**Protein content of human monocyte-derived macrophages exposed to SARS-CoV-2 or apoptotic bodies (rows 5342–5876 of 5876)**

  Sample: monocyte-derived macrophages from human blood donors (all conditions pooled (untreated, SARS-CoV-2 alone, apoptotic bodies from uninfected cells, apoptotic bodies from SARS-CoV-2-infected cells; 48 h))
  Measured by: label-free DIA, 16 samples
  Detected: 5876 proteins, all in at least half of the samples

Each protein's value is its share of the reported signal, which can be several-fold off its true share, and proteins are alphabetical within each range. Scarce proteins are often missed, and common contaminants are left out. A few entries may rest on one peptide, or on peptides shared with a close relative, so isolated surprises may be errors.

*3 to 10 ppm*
  Alpha-2-macroglobulin-like protein 1 (A2ML1)
  ATP-binding cassette sub-family B member 6 (ABCB6)
  Ankyrin repeat and BTB/POZ domain-containing protein 2 (ABTB2)
  Peroxisomal succinyl-coenzyme A thioesterase (ACOT4)
  Actin maturation protease (ACTMAP)
  Activin receptor type-1-like (ACVRL1)
  Uncharacterized aarF domain-containing protein kinase 5 (ADCK5)
  Cytosolic carboxypeptidase 1 (AGTPBP1)
  Protein ELYS (AHCTF1)
  A-kinase anchor protein 8 (AKAP8)
  A-kinase anchor protein 8-like (AKAP8L)
  Alsin (ALS2)
  Alpha-amylase 1B (AMY1B)
  Anaphase-promoting complex subunit 5 (ANAPC5)
  Protein angel homolog 1 (ANGEL1)
  Ankyrin repeat domain-containing protein 22 (ANKRD22)
  AP-4 complex subunit sigma-1 (AP4S1)
  Rho GTPase-activating protein 12 (ARHGAP12)
  AT-rich interactive domain-containing protein 1B (ARID1B)
  ADP-ribosylation factor-like protein 2-binding protein (ARL2BP)
  Beclin 1-associated autophagy-related key regulator (ATG14)
  Beta-1,3-galactosyltransferase 6 (B3GALT6)
  Beta-1,4-galactosyltransferase 5 (B4GALT5)
  Beta-1,4-galactosyltransferase 7 (B4GALT7)
  BCAS3 microtubule associated cell migration factor (BCAS3)
  Bcl-2-like protein 12 (BCL2L12)
  Protein BUD31 homolog (BUD31)
  Protein C10 (C12orf57)
  UPF0488 protein C8orf33 (C8orf33)
  Calpain-15 (CAPN15)
  Caspase recruitment domain-containing protein 6 (CARD6)
  Chromobox protein homolog 5 (CBX5)
  G1/S-specific cyclin-D3 (CCND3)
  C-C chemokine receptor type 5 (CCR5)
  Codanin-1 (CDAN1)
  Cell surface hyaluronidase CEMIP2 (CEMIP2)
  Centrosomal protein of 44 kDa (CEP44)
  Protein cholesin (CHLSN)
  Carbohydrate sulfotransferase 11 (CHST11)
  Cytosolic iron-sulfur assembly component 3 (CIAO3)
  Chloride intracellular channel protein 6 (CLIC6)
  Protein CLN8 (CLN8)
  Carboxypeptidase N catalytic chain (CPN1)
  Copine-8 (CPNE8)
  Protein disulfide isomerase CRELD2 (CRELD2)
  Granulocyte-macrophage colony-stimulating factor receptor subunit alpha (CSF2RA)
  CTD small phosphatase-like protein (CTDSPL)
  Catenin beta-1 (CTNNB1)
  NADH-cytochrome b5 reductase 2 (CYB5R2)
  DCN1-like protein 5 (DCUN1D5)
  Putative pre-mRNA-splicing factor ATP-dependent RNA helicase DHX32 (DHX32)
  ER degradation-enhancing alpha-mannosidase-like protein 1 (EDEM1)
  EMILIN-1 (EMILIN1)
  Exosome complex component RRP4 (EXOSC2)
  Exostosin-2 (EXT2)
  Protein phosphatase EYA3 (EYA3)
  Coagulation factor X (F10)
  Protein FAM234A (FAM234A)
  F-box only protein 38 (FBXO38)
  F-box/SPRY domain-containing protein 1 (FBXO45)
  Ficolin-2 (FCN2)
  FGFR1 oncogene partner 2 (FGFR1OP2)
  Choline/ethanolamine transporter FLVCR1 (FLVCR1)
  FSD1-like protein (FSD1L)
  Transcriptional repressor p66-beta (GATAD2B)
  Guanylate-binding protein 5 (GBP5)
  Cytokine-like nuclear factor N-PAC (GLYR1)
  Guanine nucleotide-binding protein subunit beta-like protein 1 (GNB1L)
  Golgi phosphoprotein 3-like (GOLPH3L)
  Golgi reassembly-stacking protein 1 (GORASP1)
  Transcription initiation factor IIE subunit beta (GTF2E2)
  General transcription factor 3C polypeptide 1 (GTF3C1)
  Histone deacetylase 3 (HDAC3)
  Guanosine-3',5'-bis(diphosphate) 3'-pyrophosphohydrolase MESH1 (HDDC3)
  Probable E3 ubiquitin-protein ligase HECTD4 (HECTD4)
  Abasic site processing protein HMCES (HMCES)
  Non-histone chromosomal protein HMG-14 (HMGN1)
  Homer protein homolog 1 (HOMER1)
  Probable gluconokinase (IDNK)
  Interferon-induced protein 44 (IFI44)
  KICSTOR complex protein ITFG2 (ITFG2)
  Transcription factor Jun (JUN)
  Katanin p60 ATPase-containing subunit A-like 1 (KATNAL1)
  BTB/POZ domain-containing protein KCTD7 (KCTD7)
  DNA/RNA-binding protein KIN17 (KIN)
  Kelch domain-containing protein 4 (KLHDC4)
  Linker for activation of T-cells family member 1 (LAT)
  Phosphatidylcholine-sterol acyltransferase (LCAT)
  Protein LMBR1L (LMBR1L)
  Phosphatidate phosphatase LPIN1 (LPIN1)
  Leucine-rich repeat-containing protein 14 (LRRC14)
  Latent-transforming growth factor beta-binding protein 3 (LTBP3)
  Lysosomal-trafficking regulator (LYST)
  Leucine-zipper-like transcriptional regulator 1 (LZTR1)
  Macoilin (MACO1)
  Mitogen-activated protein kinase kinase kinase 20 (MAP3K20)
  Mitogen-activated protein kinase kinase kinase 3 (MAP3K3)
  Mitogen-activated protein kinase kinase kinase kinase 3 (MAP4K3)
  MAP/microtubule affinity-regulating kinase 3 (MARK3)
  Microtubule-associated serine/threonine-protein kinase 2 (MAST2)
  Male-enhanced antigen 1 (MEA1)
  Mediator of RNA polymerase II transcription subunit 12 (MED12)
  Mediator of RNA polymerase II transcription subunit 4 (MED4)
  Mediator of RNA polymerase II transcription subunit 6 (MED6)
  Microfibrillar-associated protein 1 (MFAP1)
  E3 ubiquitin-protein ligase MGRN1 (MGRN1)
  Calcium uptake protein 1, mitochondrial (MICU1)
  Large ribosomal subunit protein mL53 (MRPL53)
  Small ribosomal subunit protein bS21m (MRPS21)
  Neural cell adhesion molecule 1 (NCAM1)
  Nuclear distribution protein nudE-like 1 (NDEL1)
  Complex I intermediate-associated protein 30, mitochondrial (NDUFAF1)
  NIPA-like protein 2 (NIPAL2)
  Nucleolar complex protein 3 homolog (NOC3L)
  Nucleolar protein 6 (NOL6)
  7-methylguanosine phosphate-specific 5'-nucleotidase (NT5C3B)
  5'-nucleotidase domain-containing protein 3 (NT5DC3)
  Prolyl 3-hydroxylase OGFOD1 (OGFOD1)
  Transmembrane prolyl 4-hydroxylase (P4HTM)
  Plasmanylethanolamine desaturase 1 (PEDS1)
  Probable phosphoglycerate mutase 4 (PGAM4)
  Phagosome assembly factor 1 (PHAF1)
  Phosphatidylinositol 4,5-bisphosphate 3-kinase catalytic subunit alpha isoform (PIK3CA)
  DNA polymerase subunit gamma-1 (POLG)
  Liprin-beta-2 (PPFIBP2)
  Serine/threonine-protein phosphatase 2A catalytic subunit beta isoform (PPP2CB)
  Basic salivary proline-rich protein 3 (PRB3)
  Proline-rich protein PRCC (PRCC)
  5'-AMP-activated protein kinase subunit beta-2 (PRKAB2)
  Interferon-inducible double-stranded RNA-dependent protein kinase activator A (PRKRA)
  Protein arginine N-methyltransferase 9 (PRMT9)
  Mitochondrial ribonuclease P catalytic subunit (PRORP)
  Pseudouridylate synthase 7 homolog (PUS7)
  Ras-related protein Rab-38 (RAB38)
  Ral GTPase-activating protein subunit alpha-1 (RALGAPA1)
  RNA-binding protein 27 (RBM27)
  Rabenosyn-5 (RBSN)
  Transcription factor RelB (RELB)
  Rapamycin-insensitive companion of mTOR (RICTOR)
  Ras and Rab interactor 1 (RIN1)
  Ribonuclease P protein subunit p25-like protein (RPP25L)
  Ribonuclease P protein subunit p30 (RPP30)
  Protein-associating with the carboxyl-terminal domain of ezrin (SCYL3)
  Succinate dehydrogenase assembly factor 2, mitochondrial (SDHAF2)
  Protein sel-1 homolog 3 (SEL1L3)
  Selenoprotein P (SELENOP)
  Sideroflexin-5 (SFXN5)
  SH3 domain-binding protein 5-like (SH3BP5L)
  Paired amphipathic helix protein Sin3a (SIN3A)
  MFS-type transporter SLC18B1 (SLC18B1)
  Thiamine transporter 1 (SLC19A2)
  Sodium-dependent phosphate transporter 2 (SLC20A2)
  Solute carrier family 25 member 44 (SLC25A44)
  Solute carrier family 28 member 3 (SLC28A3)
  Solute carrier family 35 member B1 (SLC35B1)
  Solute carrier family 38 member 6 (SLC38A6)
  Pre-mRNA-splicing factor SLU7 (SLU7)
  SWI/SNF-related matrix-associated actin-dependent regulator of chromatin subfamily A-like protein 1 (SMARCAL1)
  Small integral membrane protein 26 (SMIM26)
  Beta-galactoside alpha-2,6-sialyltransferase 1 (ST6GAL1)
  Suppressor of fused homolog (SUFU)
  Synaptotagmin-like protein 4 (SYTL4)
  Transcription initiation factor TFIID subunit 10 (TAF10)
  Transcription initiation factor TFIID subunit 6 (TAF6)
  tRNA (guanosine(18)-2'-O)-methyltransferase TARBP1 (TARBP1)
  Threonine synthase-like 1 (THNSL1)
  THO complex subunit 7 (THOC7)
  Transmembrane protein 168 (TMEM168)
  Transmembrane protein 209 (TMEM209)
  Transmembrane protein 50A (TMEM50A)
  Transmembrane protein 87B (TMEM87B)
  Proton-transporting V-type ATPase complex assembly regulator TMEM9 (TMEM9)
  Activated CDC42 kinase 1 (TNK2)
  TOX high mobility group box family member 4 (TOX4)
  Apoptosis-stimulating of p53 protein 2 (TP53BP2)
  Trafficking kinesin-binding protein 2 (TRAK2)
  tRNA (guanine(10)-N(2))-methyltransferase TRMT11 (TRMT11)
  Mitochondrial tRNA-specific 2-thiouridylase 1 (TRMU)
  Tetratricopeptide repeat protein 28 (TTC28)
  NEDD8-conjugating enzyme UBE2F (UBE2F)
  Ubiquitin carboxyl-terminal hydrolase 20 (USP20)
  Ubiquitin carboxyl-terminal hydrolase 3 (USP3)
  Ubiquitin carboxyl-terminal hydrolase 33 (USP33)
  Small subunit processome component 20 homolog (UTP20)
  WAS protein family homolog 6 (WASH6P)
  WD repeat-containing protein 3 (WDR3)
  tRNA (34-2'-O)-methyltransferase regulator WDR6 (WDR6)
  WD repeat, SAM and U-box domain-containing protein 1 (WDSUB1)
  WD and tetratricopeptide repeats protein 1 (WDTC1)
  Xanthine dehydrogenase/oxidase (XDH)
  YTH domain-containing family protein 1 (YTHDF1)
  Zinc finger CCCH domain-containing protein 18 (ZC3H18)
  Palmitoyltransferase ZDHHC3 (ZDHHC3)
  E3 ubiquitin-protein ligase ZFP91 (ZFP91)
  MYND-type zinc finger-containing chromatin reader ZMYND8 (ZMYND8)
  Zinc finger protein 330 (ZNF330)
  Zinc finger protein 385A (ZNF385A)
  Zinc finger protein 706 (ZNF706)
  Protein zyg-11 homolog B (ZYG11B)

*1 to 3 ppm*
  Mth938 domain-containing protein (AAMDC)
  Protein AATF (AATF)
  Phospholipase ABHD3 (ABHD3)
  Tyrosine-protein kinase ABL2 (ABL2)
  Acyl-CoA dehydrogenase family member 10 (ACAD10)
  Adhesion G protein-coupled receptor E3 (ADGRE3)
  AFG1-like ATPase (AFG1L)
  A-kinase anchor protein 11 (AKAP11)
  Mitochondrial 10-formyltetrahydrofolate dehydrogenase (ALDH1L2)
  Alpha-protein kinase 1 (ALPK1)
  Anoctamin-8 (ANO8)
  Amyloid beta precursor protein binding family B member 2 (APBB2)
  Adenomatous polyposis coli protein (APC)
  Apoptosis-resistant E3 ubiquitin protein ligase 1 (AREL1)
  ADP-ribosylation factor-related protein 1 (ARFRP1)
  Rho guanine nucleotide exchange factor 12 (ARHGEF12)
  Rho guanine nucleotide exchange factor 40 (ARHGEF40)
  ADP-ribosylation factor-like protein 5A (ARL5A)
  Armadillo repeat-containing protein 5 (ARMC5)
  Ankyrin repeat and SOCS box protein 3 (ASB3)
  Aspartate beta-hydroxylase domain-containing protein 1 (ASPHD1)
  Ubiquitin-like protein ATG12 (ATG12)
  Bcl2-associated agonist of cell death (BAD)
  Bromodomain adjacent to zinc finger domain protein 1A (BAZ1A)
  B-cell linker protein (BLNK)
  Biogenesis of lysosome-related organelles complex 1 subunit 5 (BLOC1S5)
  Bactericidal permeability-increasing protein (BPI)
  Serine/threonine-protein kinase B-raf (BRAF)
  UPF0449 protein C19orf25 (C19orf25)
  C1GALT1-specific chaperone 1 (C1GALT1C1)
  Complement C1r subcomponent-like protein (C1RL)
  UPF0462 protein C4orf33 (C4orf33)
  UPF0489 protein C5orf22 (C5orf22)
  Coiled-coil domain-containing protein 186 (CCDC186)
  Coiled-coil domain-containing protein 9 (CCDC9)
  Coiled-coil domain-containing protein 91 (CCDC91)
  Cadherin-1 (CDH1)
  Cyclin-dependent kinase 13 (CDK13)
  CCAAT/enhancer-binding protein zeta (CEBPZ)
  Centrosomal protein of 131 kDa (CEP131)
  Centrosome-associated protein CEP250 (CEP250)
  Cilia- and flagella-associated protein 298 (CFAP298)
  Cilia- and flagella-associated protein 410 (CFAP410)
  Chromosome alignment-maintaining phosphoprotein 1 (CHAMP1)
  E3 ubiquitin-protein ligase CHFR (CHFR)
  Carbohydrate sulfotransferase 7 (CHST7)
  Chromatin target of PRMT1 protein (CHTOP)
  CKLF-like MARVEL transmembrane domain-containing protein 8 (CMTM8)
  CCR4-NOT transcription complex subunit 4 (CNOT4)
  CB1 cannabinoid receptor-interacting protein 1 (CNRIP1)
  Cytochrome c oxidase subunit 6A1, mitochondrial (COX6A1)
  Carboxypeptidase A4 (CPA4)
  Cleavage and polyadenylation specificity factor subunit 4 (CPSF4)
  Ciliary rootlet coiled-coil protein 2 (CROCC2)
  CREB-regulated transcription coactivator 1 (CRTC1)
  CREB-regulated transcription coactivator 3 (CRTC3)
  Casein kinase I isoform delta (CSNK1D)
  Drebrin (DBN1)
  Protocadherin-23 (DCHS2)
  DET1- and DDB1-associated protein 1 (DDA1)
  ATP-dependent RNA helicase DDX50 (DDX50)
  DENN domain-containing protein 3 (DENND3)
  Diacylglycerol kinase alpha (DGKA)
  Diacylglycerol kinase eta (DGKH)
  Death-inducer obliterator 1 (DIDO1)
  DnaJ homolog subfamily C member 25 (DNAJC25)
  Kinetochore-associated protein DSN1 homolog (DSN1)
  tRNA-dihydrouridine(16/17) synthase [NAD(P)(+)]-like (DUS1L)
  Dual specificity tyrosine-phosphorylation-regulated kinase 1A (DYRK1A)
  Endonuclease/exonuclease/phosphatase family domain-containing protein 1 (EEPD1)
  Ephrin-B1 (EFNB1)
  EH domain-containing protein 3 (EHD3)
  Elongin-A (ELOA)
  Endonuclease G, mitochondrial (ENDOG)
  Cytosolic endo-beta-N-acetylglucosaminidase (ENGASE)
  Epidermal growth factor receptor kinase substrate 8-like protein 2 (EPS8L2)
  General transcription and DNA repair factor IIH helicase/translocase subunit XPB (ERCC3)
  DNA repair endonuclease XPF (ERCC4)
  DNA excision repair protein ERCC-5 (ERCC5)
  ERO1-like protein beta (ERO1B)
  Steroid hormone receptor ERR2 (ESRRB)
  Exosome complex component CSL4 (EXOSC1)
  Putative fatty acid-binding protein 5-like protein 3 (FABP5P3)
  Pseudokinase FAM20A (FAM20A)
  Protein FAM219B (FAM219B)
  Protein FAM8A1 (FAM8A1)
  F-box/WD repeat-containing protein 9 (FBXW9)
  F-BAR and double SH3 domains protein 2 (FCHSD2)
  Peptidyl-prolyl cis-trans isomerase FKBP9 (FKBP9)
  Forkhead box protein O3 (FOXO3)
  FXYD domain-containing ion transport regulator 5 (FXYD5)
  Guanylate-binding protein 4 (GBP4)
  mRNA export factor GLE1 (GLE1)
  GPALPP motifs-containing protein 1 (GPALPP1)
  Glycerol-3-phosphate acyltransferase 2, mitochondrial (GPAT2)
  G-protein coupled receptor 84 (GPR84)
  Genetic suppressor element 1 (GSE1)
  General transcription factor IIH subunit 2 (GTF2H2)
  Glucoside xylosyltransferase 1 (GXYLT1)
  Histone H1.0 (H1-0)
  Histone deacetylase 8 (HDAC8)
  Methyltransferase HEMK2 (HEMK2)
  Homocysteine-responsive endoplasmic reticulum-resident ubiquitin-like domain member 2 protein (HERPUD2)
  Histone PARylation factor 1 (HPF1)
  Histamine H1 receptor (HRH1)
  ICOS ligand (ICOSLG)
  Integrator complex subunit 10 (INTS10)
  Integrator complex subunit 2 (INTS2)
  Inositol polyphosphate multikinase (IPMK)
  Insulin receptor substrate 2 (IRS2)
  Integrin beta-7 (ITGB7)
  Protein JTB (JTB)
  Voltage-gated potassium channel subunit beta-1 (KCNAB1)
  Kinesin-like protein KIF21A (KIF21A)
  Low-density lipoprotein receptor-related protein 12 (LRP12)
  MAP kinase-activating death domain protein (MADD)
  Melanoma-associated antigen D1 (MAGED1)
  Mitochondrial assembly of ribosomal large subunit protein 1 (MALSU1)
  Mitogen-activated protein kinase kinase kinase 4 (MAP3K4)
  MAU2 chromatid cohesion factor homolog (MAU2)
  Methyl-CpG-binding domain protein 3 (MBD3)
  Calcium uniporter regulatory subunit MCUb, mitochondrial (MCUB)
  Mitochondrial calcium uniporter regulator 1 (MCUR1)
  Methyl-CpG-binding protein 2 (MECP2)
  Mediator of RNA polymerase II transcription subunit 29 (MED29)
  Mediator of RNA polymerase II transcription subunit 30 (MED30)
  Mediator of RNA polymerase II transcription subunit 31 (MED31)
  Myocyte-specific enhancer factor 2D (MEF2D)
  12S rRNA N(4)-cytidine methyltransferase METTL15 (METTL15)
  Hippocampus abundant transcript-like protein 1 (MFSD14B)
  Major facilitator superfamily domain-containing protein 3 (MFSD3)
  MICOS complex subunit MIC10 (MICOS10)
  Mid1-interacting protein 1 (MID1IP1)
  Uncharacterized protein MISP3 (MISP3)
  M-phase-specific PLK1-interacting protein (MPLKIP)
  MPN domain-containing protein (MPND)
  Myosin phosphatase Rho-interacting protein (MPRIP)
  rRNA methyltransferase 1, mitochondrial (MRM1)
  Large ribosomal subunit protein uL30m (MRPL30)
  Small ribosomal subunit protein mS33 (MRPS33)
  Myocardin-related transcription factor B (MRTFB)
  DNA mismatch repair protein Msh3 (MSH3)
  NADH-ubiquinone oxidoreductase chain 3 (MT-ND3)
  Transcription termination factor 3, mitochondrial (MTERF3)
  Next to BRCA1 gene 1 protein (NBR1)
  F-box only protein 50 (NCCRP1)
  Nuclear receptor corepressor 1 (NCOR1)
  NF-X1-type zinc finger protein NFXL1 (NFXL1)
  MKI67 FHA domain-interacting nucleolar phosphoprotein (NIFK)
  Nitric oxide-associated protein 1 (NOA1)
  Nucleolar MIF4G domain-containing protein 1 (NOM1)
  Nuclear receptor 2C2-associated protein (NR2C2AP)
  Neurogranin (NRGN)
  Nuclear RNA export factor 1 (NXF1)
  ADP-ribose glycohydrolase OARD1 (OARD1)
  ORM1-like protein 3 (ORMDL3)
  tRNA N6-adenosine threonylcarbamoyltransferase, mitochondrial (OSGEPL1)
  Oxoeicosanoid receptor 1 (OXER1)
  Pantothenate kinase 1 (PANK1)
  Pecanex-like protein 3 (PCNX3)
  Protein RRP5 homolog (PDCD11)
  Peroxisome assembly protein 26 (PEX26)
  E3 SUMO-protein ligase PIAS2 (PIAS2)
  Polycystin-2 (PKD2)
  Plakophilin-1 (PKP1)
  Pleckstrin homology domain-containing family O member 1 (PLEKHO1)
  Putative postmeiotic segregation increased 2-like protein 11 (PMS2P11)
  DNA-directed RNA polymerase II subunit GRINL1A (POLR2M)
  Nuclear envelope pore membrane protein POM 121C (POM121C)
  POU domain, class 2, transcription factor 1 (POU2F1)
  Pancreatic progenitor cell differentiation and proliferation factor (PPDPF)
  5'-AMP-activated protein kinase subunit gamma-2 (PRKAG2)
  Protein kinase C epsilon type (PRKCE)
  Protein kinase C iota type (PRKCI)
  Pentatricopeptide repeat-containing protein 1, mitochondrial (PTCD1)
  Parvalbumin alpha (PVALB)
  Periodic tryptophan protein 1 homolog (PWP1)
  Ras-related protein Rab-28 (RAB28)
  Ras-related protein Rab-33B (RAB33B)
  RalA-binding protein 1 (RALBP1)
  Serine hydrolase RBBP9 (RBBP9)
  Probable RNA-binding protein 19 (RBM19)
  RNA-binding protein 4B (RBM4B)
  Tumor necrosis factor receptor superfamily member 19L (RELT)
  Guanine nucleotide exchange factor subunit RIC1 (RIC1)
  RAB7A-interacting MON1-CCZ1 complex subunit 1 (RIMOC1)
  Serine/threonine-protein kinase RIO2 (RIOK2)
  E3 ubiquitin-protein ligase RNF115 (RNF115)
  Reactive oxygen species modulator 1 (ROMO1)
  Ribosome production factor 2 homolog (RPF2)
  Ribonuclease P protein subunit p38 (RPP38)
  Pseudouridylate synthase RPUSD2 (RPUSD2)
  Ribosomal RNA-processing protein 8 (RRP8)
  Run domain Beclin-1-interacting and cysteine-rich domain-containing protein (RUBCN)
  Protein S100-A12 (S100A12)
  Protein S100-B (S100B)
  Histone deacetylase complex subunit SAP18 (SAP18)
  Protein salvador homolog 1 (SAV1)
  Syndecan-1 (SDC1)
  Serologically defined colon cancer antigen 8 (SDCCAG8)
  Septin-4 (SEPTIN4)
  Sestrin-1 (SESN1)
  Splicing factor, suppressor of white-apricot homolog (SFSWAP)
  Sialoadhesin (SIGLEC1)
  Serine/threonine-protein kinase SIK3 (SIK3)
  Solute carrier family 22 member 15 (SLC22A15)
  Mitochondrial S-adenosylmethionine carrier protein (SLC25A26)
  CMP-sialic acid transporter (SLC35A1)
  Neutral amino acid uniporter 4 (SLC36A4)
  Sodium-coupled neutral amino acid transporter 5 (SLC38A5)
  Neutral amino acid transporter 9 (SLC38A9)
  Nonsense-mediated mRNA decay factor SMG7 (SMG7)
  Spermatogenesis-associated serine-rich protein 2 (SPATS2)
  SPATS2-like protein (SPATS2L)
  Transcription factor PU.1 (SPI1)
  Suppressor of tumorigenicity 7 protein (ST7)
  Cohesin subunit SA-1 (STAG1)
  StAR-related lipid transfer protein 5 (STARD5)
  Stromal interaction molecule 2 (STIM2)
  Protein stum homolog (STUM)
  Succinate receptor 1 (SUCNR1)
  Sin3 histone deacetylase corepressor complex component SDS3 (SUDS3)
  SURP and G-patch domain-containing protein 1 (SUGP1)
  Small ubiquitin-related modifier 3 (SUMO3)
  Sulfite oxidase, mitochondrial (SUOX)
  STAGA complex 65 subunit gamma (SUPT7L)
  Small VCP/p97-interacting protein (SVIP)
  TATA-binding protein-associated factor 2N (TAF15)
  Protein TASOR (TASOR)
  Dual specificity testis-specific protein kinase 2 (TESK2)
  Tight junction protein 2 (TJP2)
  Serine/threonine-protein kinase tousled-like 1 (TLK1)
  Toll-like receptor 1 (TLR1)
  Toll-like receptor 6 (TLR6)
  Endosomal/lysosomal proton channel TMEM175 (TMEM175)
  Transmembrane protein 263 (TMEM263)
  Transmembrane protein 59 (TMEM59)
  Transmembrane protein 62 (TMEM62)
  Transmembrane protein 94 (TMEM94)
  Tumor necrosis factor alpha-induced protein 3 (TNFAIP3)
  Troponin C, skeletal muscle (TNNC2)
  DNA topoisomerase 3-beta-1 (TOP3B)
  Tropomyosin beta chain (TPM2)
  Transmembrane protein adipocyte-associated 1 (TPRA1)
  Trafficking protein particle complex subunit 6A (TRAPPC6A)
  tRNA (adenine(58)-N(1))-methyltransferase non-catalytic subunit TRM6 (TRMT6)
  tRNA (adenine(58)-N(1))-methyltransferase, mitochondrial (TRMT61B)
  Speckle targeted PIP5K1A-regulated poly(A) polymerase (TUT1)
  Thioredoxin-like protein 4B (TXNL4B)
  Thymidylate synthase (TYMS)
  Ubiquitin domain-containing protein 2 (UBTD2)
  UBX domain-containing protein 2A (UBXN2A)
  UBX domain-containing protein 8 (UBXN8)
  Protein unc-119 homolog A (UNC119)
  Ubiquitin carboxyl-terminal hydrolase 16 (USP16)
  Ubiquitin carboxyl-terminal hydrolase 34 (USP34)
  Ubiquitin carboxyl-terminal hydrolase 48 (USP48)
  Ubiquitin carboxyl-terminal hydrolase 9Y (USP9Y)
  U3 small nucleolar RNA-associated protein 25 homolog (UTP25)
  Intermembrane lipid transfer protein VPS13B (VPS13B)
  WW domain-containing adapter protein with coiled-coil (WAC)
  Splicing factor YJU2 (YJU2)
  Zinc finger and BTB domain-containing protein 21 (ZBTB21)
  Zinc finger CCCH domain-containing protein 11A (ZC3H11A)
  Probable ribonuclease ZC3H12C (ZC3H12C)
  Zinc finger CCCH domain-containing protein 4 (ZC3H4)
  Palmitoyltransferase ZDHHC21 (ZDHHC21)
  Palmitoyltransferase ZDHHC7 (ZDHHC7)
  AN1-type zinc finger protein 1 (ZFAND1)
  AN1-type zinc finger protein 6 (ZFAND6)
  Zinc finger protein 316 (ZNF316)
  Zinc finger protein 592 (ZNF592)
  Protein zwilch homolog (ZWILCH)

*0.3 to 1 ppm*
  Arf-GAP with coiled-coil, ANK repeat and PH domain-containing protein 1 (ACAP1)
  Apolipoprotein L3 (APOL3)
  Class E basic helix-loop-helix protein 41 (BHLHE41)
  18S rRNA (guanine-N(7))-methyltransferase (BUD23)
  UPF0690 protein C1orf52 (C1orf52)
  C3a anaphylatoxin chemotactic receptor (C3AR1)
  CDK5 regulatory subunit-associated protein 2 (CDK5RAP2)
  CAP-Gly domain-containing linker protein 4 (CLIP4)
  Coatomer subunit zeta-2 (COPZ2)
  Cytochrome c oxidase subunit 7B, mitochondrial (COX7B)
  Eukaryotic translation initiation factor 2-alpha kinase 3 (EIF2AK3)
  Polypeptide N-acetylgalactosaminyltransferase 10 (GALNT10)
  Glutathione S-transferase C-terminal domain-containing protein (GSTCD)
  Insulin-like growth factor-binding protein 3 (IGFBP3)
  Interleukin-3 receptor subunit alpha (IL3RA)
  Leptin receptor gene-related protein (LEPROT)
  Serine/threonine-protein kinase LMTK2 (LMTK2)
  Meiosis regulator and mRNA stability factor 1 (MARF1)
  Mediator of DNA damage checkpoint protein 1 (MDC1)
  Major facilitator superfamily domain-containing protein 9 (MFSD9)
  Metal regulatory transcription factor 1 (MTF1)
  Matrix-remodeling-associated protein 7 (MXRA7)
  Myozenin-1 (MYOZ1)
  Neurobeachin-like protein 1 (NBEAL1)
  Nuclear factor of activated T-cells, cytoplasmic 1 (NFATC1)
  Nucleolar protein 16 (NOP16)
  Protein N-terminal glutamine amidohydrolase (NTAQ1)
  Peroxisomal coenzyme A diphosphatase NUDT7 (NUDT7)
  Oxysterol-binding protein 2 (OSBP2)
  PHD finger protein 6 (PHF6)
  Pleckstrin homology-like domain family A member 3 (PHLDA3)
  DNA primase large subunit (PRIM2)
  Protein PRRC2B (PRRC2B)
  Tyrosine-protein phosphatase non-receptor type 18 (PTPN18)
  Replication factor C subunit 1 (RFC1)
  E3 ubiquitin-protein ligase RNF135 (RNF135)
  Putative RRN3-like protein RRN3P2 (RRN3P2)
  Protein S100-A14 (S100A14)
  Semenogelin-1 (SEMG1)
  Small EDRK-rich factor 2 (SERF2)
  Secretion-regulating guanine nucleotide exchange factor (SERGEF)
  Peroxisomal membrane protein PMP34 (SLC25A17)
  Zinc transporter ZIP9 (SLC39A9)
  Solute carrier family 41 member 3 (SLC41A3)
  Solute carrier organic anion transporter family member 4A1 (SLCO4A1)
  SWI/SNF-related matrix-associated actin-dependent regulator of chromatin subfamily A containing DEAD/H box 1 (SMARCAD1)
  Protein sprouty homolog 2 (SPRY2)
  Polycomb protein SUZ12 (SUZ12)
  Tafazzin (TAFAZZIN)
  Tyrosyl-DNA phosphodiesterase 1 (TDP1)
  Tudor domain-containing protein 3 (TDRD3)
  Telomeric repeat-binding factor 2 (TERF2)
  Toll-like receptor 5 (TLR5)
  Transient receptor potential cation channel subfamily V member 4 (TRPV4)
  Gamma-tubulin complex component 5 (TUBGCP5)
  mRNA decay activator protein ZFP36 (ZFP36)

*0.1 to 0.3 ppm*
  Alpha-2B adrenergic receptor (ADRA2B)
  Protein ARV1 (ARV1)
  UDP-GlcNAc:betaGal beta-1,3-N-acetylglucosaminyltransferase 8 (B3GNT8)
  Fos-related antigen 2 (FOSL2)
  U3 small nucleolar RNA-associated protein 18 homolog (UTP18)
  AN1-type zinc finger protein 5 (ZFAND5)

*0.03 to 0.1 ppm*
  tRNA-splicing endonuclease subunit Sen34 (TSEN34)